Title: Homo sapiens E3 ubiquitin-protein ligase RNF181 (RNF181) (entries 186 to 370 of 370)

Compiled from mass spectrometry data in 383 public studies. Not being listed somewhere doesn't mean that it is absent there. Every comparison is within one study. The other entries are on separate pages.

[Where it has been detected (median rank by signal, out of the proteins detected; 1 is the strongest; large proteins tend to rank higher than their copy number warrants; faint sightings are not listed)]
* cancer-associated fibroblasts  no. 4000 of 6700 (2 studies, 3900 to 4100)
* SET-2 cells  no. 3800 of 5900 (1 study)
* Ramos cells  no. 3700 of 5700 (2 studies, 3000 to 4300)
* KG-1 cells  no. 3800 of 6000 (1 study)
* left atrium  no. 3600 of 5300 (1 study)
* HT-1080 cells  no. 4100 of 6900 (2 studies, 2900 to 5300)
* MOLT-4 cells  no. 3700 of 5600 (2 studies, 3300 to 4000)
* iPSC-derived myoblasts  no. 3700 of 5700 (1 study)
* luminal progenitor cells  no. 3800 of 5800 (1 study)
* A375R cells  no. 3700 of 5600 (1 study)
* T-ALL cells  no. 4300 of 7500 (1 study)
* HCT116 cells  no. 4300 of 7600 (8 studies, middle half 3100 to 4800)
* head and neck squamous cell carcinoma tumor  no. 4800 of 9200 (1 study)
* A375 cells  no. 4100 of 6500 (4 studies, 690 to 5400)
* SIG-M5 cells  no. 3900 of 5800 (1 study)
* ML-2 cells  no. 3900 of 5800 (1 study)
* SCaBER cells  no. 3700 of 5400 (1 study)
* lung  no. 5000 of 9800 (2 studies, 4600 to 5400)
* pericytes (Homo sapiens with Severe acute respiratory syndrome coronavirus 2)  no. 4100 of 6500 (1 study)
* KG-1a cells  no. 3900 of 6000 (1 study)
* neural stem cells  no. 4600 of 8400 (2 studies, 3800 to 5500)
* jejunal enterocytes  no. 4000 of 6200 (1 study)
* A549-hACE2 cells (Homo sapiens with Severe acute respiratory syndrome coronavirus 2)  no. 4200 of 6700 (1 study)
* T24 cells  no. 4500 of 7700 (2 studies, 3700 to 5300)
* iPSC-derived midbrain progenitor cells  no. 4200 of 6700 (1 study)
* pancreatic cancer cells  no. 4100 of 6300 (1 study)
* SKOV3-IP1 cells  no. 4100 of 6300 (1 study)
* ovarian tumor  no. 4700 of 8100 (2 studies, 4200 to 5100)
* organotypic epidermis  no. 4300 of 6700 (1 study)
* DLD-1 cells  no. 5000 of 9300 (2 studies, 4200 to 5800)
* cultured breast cell line  no. 4400 of 6900 (1 study)
* KBM-7 cells  no. 4600 of 7500 (1 study)
* pericytes  no. 4300 of 6500 (1 study)
* colorectal tumor  no. 5300 of 10000 (1 study)
* BT-549 cells  no. 4600 of 7200 (2 studies, 4100 to 5000)
* LS1034 cells  no. 4800 of 7900 (1 study)
* WM239A cells  no. 4600 of 7200 (1 study)
* MCF7 and T47D cells  no. 4600 of 7400 (1 study)
* HFFF-TERT fibroblasts  no. 4500 of 7000 (1 study)
* breast tumor  no. 4400 of 6700 (1 study)
* patient-derived tumoroids  no. 4500 of 6600 (1 study)
* AsPC-1 cells  no. 4500 of 6700 (1 study)
* colorectal cancer organoids  no. 4400 of 6400 (1 study)
* A-498 cells  no. 4800 of 7400 (1 study)
* microglia  no. 4700 of 7200 (1 study)
* SNU-C5 cells (Homo sapiens with Escherichia coli)  no. 5300 of 9100 (1 study)
* SNU-C5 cells  no. 5000 of 8000 (1 study)
* iPSC-derived retinal pigment epithelium  no. 4800 of 7600 (1 study)
* iPSC-derived cardiomyocytes  no. 4500 of 6500 (3 studies, 3800 to 4800)
* SNU-423 cells  no. 4600 of 6600 (1 study)
* NCI-H929 cells  no. 5200 of 8500 (1 study)
* KM12 cells  no. 4600 of 6700 (1 study)
* Merkel cell carcinoma xenograft tumor (Homo sapiens with Mus musculus)  no. 5900 of 11000 (1 study)
* 293T cells (Homo sapiens with Severe acute respiratory syndrome coronavirus 2)  no. 5100 of 7600 (1 study)
* iPSC-derived neuronal cells  no. 5100 of 7600 (1 study)
* 293T cells  no. 5100 of 7600 (1 study)
* PSN1 cells  no. 5600 of 8900 (1 study)
* medulloblastoma  no. 5400 of 8200 (1 study)
* LS180 cells  no. 6300 of 11000 (1 study)
* Huh7 cells (Homo sapiens with Severe acute respiratory syndrome coronavirus 2)  no. 5200 of 7600 (1 study)
* medulloblastoma tumor  no. 5500 of 8300 (1 study)
* NALM-6 cells  no. 5600 of 8100 (1 study)
* cultured cancer cells  no. 5700 of 8300 (1 study)
* MDA-MB-468 cells  no. 6500 of 11000 (1 study)
* kidney tubular epithelial cells  no. 6100 of 9200 (1 study)
* T-REx-293 cells  no. 6100 of 8900 (1 study)

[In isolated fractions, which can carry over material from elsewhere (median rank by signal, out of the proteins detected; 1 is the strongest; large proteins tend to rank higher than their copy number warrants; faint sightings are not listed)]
* MDA-MB-231 cells, membranes  no. 1200 of 4300 (1 study)

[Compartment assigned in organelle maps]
* cytosol  U2OS cells, SGBS adipocytes, A549 cells

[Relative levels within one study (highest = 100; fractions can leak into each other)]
* haematopoietic and lymphoid cancer cell lines 100, urinary tract cancer cells 69, pleura cancer cell lines 56, skin cancer cell lines 52, down to prostate cancer cell lines 29
* SKM-1 cells 100, MM6 cells 98, Mono-Mac-6 cells 88, SD-1 cells 83, down to HL-60 cells 28
* G-361 cells 100, SH-4 cells 79, RPMI-7951 cells 53, SK-MEL-3 cells 36, down to A375 cells 23
* Jurkat cells 100, HEK293T cells 69, SK-N-AS cells 45, CAL-33 cells 43
* SNU-387 cells 100, Hep3B cells 90, HLE cells 77, PH5CH hepatocytes 76, down to PLC/PRF/5 cells 9
* BLM cells 100, Jurkat cells 99, K562 cells 77, NCI-H1975 cells 73, down to SK-MEL-2 cells 24
* Panc 10.05 cells 100, MIA PaCa-2 cells 57, SW1990 cells 53, PANC-1 cells 49, down to HPAC cells 17
* SNU-387 cells 100, Hep3B cells 91, HLE cells 78, PH5CH-LTm cells 78, down to PLC/PRF/5 cells 9
* fractions of neural stem cells: cytosol 100, whole 75, nucleus 31

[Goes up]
* A922500 (DGAT1 inhibitor, 72 h) vs untreated [human A375 melanoma cells]: 1.6x (n=3)
* BRAF-inhibitor-resistant A375R vs parental A375, both DMSO-treated [BRAF-inhibitor-resistant human A375R melanoma cells selected with PLX4032 vs human A375 melanoma cells]: 1.7x (n=4)
* EBV infection (2 days) vs uninfected [primary B cells isolated from human peripheral blood and cultured]: 4.4x (n=3)
* EBV infection (4 days) vs uninfected [primary B cells isolated from human peripheral blood and cultured]: 3.9x (n=3)
* EBV infection (7 days) vs uninfected [primary B cells isolated from human peripheral blood and cultured]: 3.6x (n=3)
* EBV infection (14 days) vs uninfected [primary B cells isolated from human peripheral blood and cultured]: 4.3x (n=3)
* EBV infection (28 days) vs uninfected [primary B cells isolated from human peripheral blood and cultured]: 4.2x (n=3)
* IFNγ vs untreated, in TAP2 knockout cells [human HAP1 TAP2 knockout cells]: 1.6x (n=3)
* HBO1 overexpression vs empty vector [human HEK293T cells]: quantified only in HBO1 overexpression (n=3)
* 10-fold excess cysteine vs complete medium (24 h) [human HEK293T cells]: 1.5x (n=4)
* MG132 (from 2 h after infection) vs no MG132, in vaccinia virus infection at 12 h [human HFFF-TERT fibroblasts]: 2x (n=3)
* day 1 vs day 0 of neuronal differentiation [H9 human embryonic stem cells differentiating into induced neurons by NGN2 induction]: 1.5x (n=2)
* hepatocellular carcinoma tumor vs adjacent non-tumor tissue [liver tissue from patients with hepatocellular carcinoma]: 1.5x (n=124)
* IGF1 supplementation vs none, day 3 of differentiation [primary human myotubes differentiated in culture from skeletal muscle myoblasts in serum-free medium]: 2.3x (n=4)
* 3 nM carfilzomib (16 h) vs DMSO [human OPM2 multiple myeloma cells]: 1.4x (n=3)
* MEK inhibitor (72 h) vs DMSO [human high-grade serous ovarian cancer cells]: 4x (n=3)
* 48 h after enzymatic dissociation vs undissociated monolayer [human induced pluripotent stem cell-derived retinal pigment epithelium monolayers]: 1.7x (n=3)
* 10-fold excess cysteine vs complete medium (24 h) [human SKBR3 cells]: 1.6x (n=3)
* M1-like polarization (IFN-gamma + LPS) vs M0 macrophages [PMA-differentiated human THP-1 macrophages]: 1.8x (n=3)
* prostratin vs untreated [human U1 promonocytic cells latently infected with HIV-1]: 1.4x (n=3)
* temozolomide for 21 days vs untreated [human U251 glioblastoma cells under continuous temozolomide treatment]: 1.8x (n=5)

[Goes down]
* 6 Gy irradiation (48 h) vs untreated, in PBRM1 knockout cells [human 1BR3-hTERT immortalized fibroblasts]: 1.5x (n=2)
* 22Rv1 prostate cancer cells vs benign RWPE-1 cells, both in MEM [human 22Rv1 prostate cancer cells vs human RWPE-1 benign prostate epithelial cells]: 1.8x (n=3)
* CR-1-31-B (10 nM, 36 h) vs DMSO [BRAF-inhibitor-resistant human A375R melanoma cells selected with PLX4032]: 2.6x (n=4)
* RTCB knockout vs non-targeting control, both pre-treated with interferon alpha [human A549 lung adenocarcinoma cells pre-treated with interferon alpha]: quantified only in NTC control (n=4)
* A. baumannii outer membrane vesicles (100 μg/ml, 3 h) vs PBS [human A549 lung epithelial cells]: 1.7x (n=5)
* SARS-CoV-2 infection (24 h) vs mock [human A549-ACE2 cells]: 2.7x (n=4)
* tubercidin vs DMSO, SARS-CoV infected [human A549-ACE2 cells]: 2.2x (n=4)
* tubercidin vs DMSO, SARS-CoV-2 infected [human A549-ACE2 cells]: 2x (n=4)
* cortical organoids (IDMA medium) vs undifferentiated iPSCs [10-week cortical organoids differentiated from human induced pluripotent stem cells vs human induced pluripotent stem cells (UCLiOO017-A-1 line)]: quantified only in iPSC (n=3)
* 14 days of differentiation (PBS) vs undifferentiated [human neural stem cells differentiated in culture for 14 days vs human neural stem cells in culture]: 2.2x (n=3)
* embryoid body differentiation vs undifferentiated stem cells [embryoid bodies differentiated from human H9 embryonic stem cells vs human H9 embryonic stem cells]: 1.3x (n=3)
* CB039 (24 h) vs DMSO [human HCT-116 colon cancer cells]: 1.5x (n=4)
* indisulam (24 h) vs DMSO [human HCT116 cells]: 2x (n=6)
* doxycycline induction of GFP-TDP-43 wild type vs uninduced [human HEK-293 cells with a doxycycline-inducible GFP-TDP-43 wild type transgene]: 2.3x (n=4)
* BI03058451 (1 µM, 24 h) vs DMSO [human HEK293 cells]: 1.8x (n=3)
* cycloheximide (100 µg/ml, 24 h) vs DMSO [human HEK293 cells]: 1.8x (n=3)
* CC-885 (1 µM, 24 h) vs DMSO [human HEK293 cells]: 1.4x (n=3)
* hypoxia (1% O2, 1 week) vs normoxia (21% O2) [human HEK293 wild-type cells]: 3.8x (n=3)
* chronic heat stress 39 °C for 1 day vs 37 °C, Hsp90α knockout [human HEK293T cells]: 1.6x (n=3)
* DMAC1 knockout vs wild type [human HEK293T cells]: 1.7x (n=3)
* ATP5PD knockout vs wild type [human HEK293T cells]: 1.7x (n=3)
* diclofenac vs DMSO vehicle [human HepG2 hepatoma cells]: 2.5x (n=3)
* narciclasine (24 h) vs DMSO [human HMC3 microglial cells]: 1.8x (n=3)
* Torin2 (24 h) vs DMSO [human HMC3 microglial cells]: 2.3x (n=3)
* DMAG-17 (3 days) vs untreated [proliferative early-passage human IMR90 lung fibroblasts]: 1.6x (n=3)
* Ngn2-induced neurons (18 days) vs hiPSCs [human hiPSC-derived Ngn2-induced neurons vs human hiPSCs]: 3.6x (n=2)
* day 4 vs day 0 of neuronal differentiation [H9 human embryonic stem cells differentiating into induced neurons by NGN2 induction]: 1.9x (n=2)
* day 6 vs day 0 of neuronal differentiation [H9 human embryonic stem cells differentiating into induced neurons by NGN2 induction]: 1.4x (n=2)
* day 7 of neuronal induction vs undifferentiated iPSCs [human iPSC-derived cells carrying doxycycline-inducible NGN2, cultured feeder-free]: 4.6x (n=3)
* day 14 of neuronal induction vs undifferentiated iPSCs [human iPSC-derived cells carrying doxycycline-inducible NGN2, cultured feeder-free]: 7.7x (n=3)
* day 60 vs day 5 of maturation, wild type [human iPSC-derived cardiomyocytes]: quantified only in WT day 5 (n=3)
* day 4 of differentiation vs day 0 iPSCs [human Ff-I01 iPSCs differentiated into hepatocyte-like cells in 2D culture]: 1.8x (n=2)
* day 7 of differentiation vs day 0 iPSCs [human Ff-I01 iPSCs differentiated into hepatocyte-like cells in 2D culture]: 1.8x (n=3)
* day 9 of differentiation vs day 0 iPSCs [human Ff-I01 iPSCs differentiated into hepatocyte-like cells in 2D culture]: 1.8x (n=3)
* day 11 of differentiation vs day 0 iPSCs [human Ff-I01 iPSCs differentiated into hepatocyte-like cells in 2D culture]: 1.7x (n=3)
* differentiation day 1 (24 h) vs proliferating myoblasts (day -1) [immortalized human KM155C25 skeletal muscle satellite cells]: 1.8x (n=3)
* differentiation day 2 (48 h) vs proliferating myoblasts (day -1) [immortalized human KM155C25 skeletal muscle satellite cells]: 1.3x (n=3)
* MALAT1 knockdown vs negative control [human LM3 hepatocellular carcinoma cells]: 2.1x (n=3)
* LNCaP prostate cancer cells vs benign RWPE-1 cells, both in MEM [human LNCaP prostate cancer cells vs human RWPE-1 benign prostate epithelial cells]: 3.4x (n=3)
* compound T (48 h) vs DMSO [human LNCaP cells]: 7.1x (n=3)
* alpelisib (6 h) vs vehicle [human MCF-7 cells]: 1.3x (n=3)
* buparlisib (6 h) vs vehicle [human MCF-7 cells]: 1.4x (n=3)
* tamoxifen-resistant (TAMR) vs parental, both serum-starved and unstimulated [human MCF7 breast cancer cells]: 2.9x (n=3)
* Plasmax vs DMEM culture medium [human MDA-MB-231BR breast cancer cells]: 3.2x (n=3)
* dexamethasone plus spironolactone 10 µM vs solvent control [human MM1.S multiple myeloma cells]: 1.7x (n=4)
* E14 (1 µM, 18 h) vs DMSO [human MM.1S multiple myeloma cells]: 2.5x (n=4)
* PROTAC 43 pretreatment vs DMSO pretreatment, both followed by a1dj (10 nM, 2 h) [human MV4-11 leukemia cells]: 2.2x (n=4)
* ALKAL2 with lorlatinib vs ALKAL2 alone, 24 h [human NB1 neuroblastoma cells]: 1.7x (n=2)
* PRLX-93936 (500 nM, 10 h) vs DMSO [human PANC-1 pancreatic cancer cells]: 1.7x (n=3)
* compound T (48 h) vs DMSO [human PC3 cells]: 4.2x (n=3)
* day 3 vs day 0 of neuronal induction, 2D culture [human ReNcell neural stem cells differentiated into neurons]: 1.6x (n=2)
* day 8 vs day 0 of neuronal induction, 2D culture [human ReNcell neural stem cells differentiated into neurons]: 1.6x (n=2)
* day 18 vs day 0 of neuronal induction, 2D culture [human ReNcell neural stem cells differentiated into neurons]: 2x (n=2)
* day 8 vs day 0 of neuronal induction, 3D culture [human ReNcell neural stem cells differentiated into neurons]: 2x (n=2)
* day 18 vs day 0 of neuronal induction, 3D culture [human ReNcell neural stem cells differentiated into neurons]: 2.8x (n=2)
* KSFM vs MEM culture medium in RWPE-1 cells [human RWPE-1 benign prostate epithelial cells]: 2x (n=3)
* retinoic acid in 10% FBS for 6 days vs undifferentiated [human SH-SY5Y neuroblastoma cells]: 2.6x (n=3)
* retinoic acid then retinoic acid plus TPA in 10% FBS for 6 days vs undifferentiated [human SH-SY5Y neuroblastoma cells]: 2.4x (n=3)
* retinoic acid in 3% FBS for 6 days vs undifferentiated [human SH-SY5Y neuroblastoma cells]: 3.7x (n=3)
* retinoic acid then retinoic acid plus TPA in 3% FBS for 6 days vs undifferentiated [human SH-SY5Y neuroblastoma cells]: 2.6x (n=3)
* differentiation for 10 days vs undifferentiated, wild type [human SH-SY5Y neuroblastoma cells]: 1.5x (n=3)
* cysteine-free medium vs complete medium (24 h) [human SKBR3 cells]: 1.6x (n=4)
* Pladienolide B (1.5 nM, 48 h) vs untreated [human SW620 colorectal adenocarcinoma cells]: 1.3x (n=3)
* day 90 vs day 60 [intact dorsal forebrain-enriched telencephalic organoids grown from human H9 embryonic stem cells]: 1.3x (n=3)
* Semliki Forest virus infection vs mock [human THP-1 cells]: quantified only in mock (n=4)
* PMA-differentiated M0 macrophages vs undifferentiated THP-1 monocytes [PMA-differentiated human THP-1 macrophages vs human THP-1 cells]: 1.8x (n=3)
* DON vs untreated [human U1 promonocytic cells latently infected with HIV-1]: 1.5x (n=3)
* DON plus prostratin vs untreated [human U1 promonocytic cells latently infected with HIV-1]: 1.5x (n=3)
* temozolomide for 6 days vs untreated [human U251 glioblastoma cells under continuous temozolomide treatment]: 3.2x (n=5)
* temozolomide for 10 days vs untreated [human U251 glioblastoma cells under continuous temozolomide treatment]: 2.5x (n=5)
* prostratin vs untreated [human U937 promonocytic cells]: 1.5x (n=3)
* DON vs untreated [human U937 promonocytic cells]: 2.2x (n=3)
* DON plus prostratin vs untreated [human U937 promonocytic cells]: 2.6x (n=3)
* 100 mM ethanol for 48 h vs untreated [human VL-17A cells (HepG2 derivative overexpressing alcohol dehydrogenase and CYP2E1)]: 2x (n=5)

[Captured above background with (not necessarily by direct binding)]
* 1 uM Rabazi probe vs 1 uM rabeprazole without azide [probe-labelling pull-downs from human HEK293 MSR cells]: 2.3x (n=3)
* 10 uM Rabazi probe vs 10 uM rabeprazole without azide [probe-labelling pull-downs from human HEK293 MSR cells]: 6.1x (n=3)
* HBc-HA pull-down vs empty vector control pull-down [anti-HA pull-downs from human HepG2-NTCP cells transfected with empty vector or HA-tagged hepatitis B virus core protein]: quantified only in HBc-HA (n=3)

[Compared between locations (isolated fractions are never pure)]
* nucleus vs cytosol, resting cells [Homo sapiens CD4+ T cells]: 1.9x lower (n=3)
* membrane/organelle fraction vs cytosol, resting cells [Homo sapiens CD4+ T cells]: 1.8x lower (n=3)
* cultured fibroblasts vs cultured keratinocytes [Homo sapiens]: 3.1x higher (n=5)
* HepG2 cells vs PH5CH hepatocytes [Homo sapiens]: 3.6x lower (n=3)
* HT-29 cells vs iPSCs [Homo sapiens]: 1.4x lower (n=3)
* nucleus vs cytosol [human neural stem cells]: 3x lower (n=4)
* whole adipose tissue vs stromal vascular fraction [Homo sapiens]: 2.1x higher (n=7)

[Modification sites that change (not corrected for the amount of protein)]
* S13 phosphorylation (Q9P0P0): DYRK1B-SFB overexpression (doxycycline, 36 h) vs DYRK1B control line [human RPE1 epithelial cells]: 1.8x lower (n=2)
* S70 phosphorylation (Q9P0P0): MRTX1257 (72 h) vs DMSO [human NCI-H358 lung cancer cells]: 1.4x lower (n=4)
* S70 phosphorylation (Q9P0P0): vvDD-IL2 vaccinia virus infection vs mock [human PANC-1 pancreatic carcinoma cells]: 3x higher (n=4)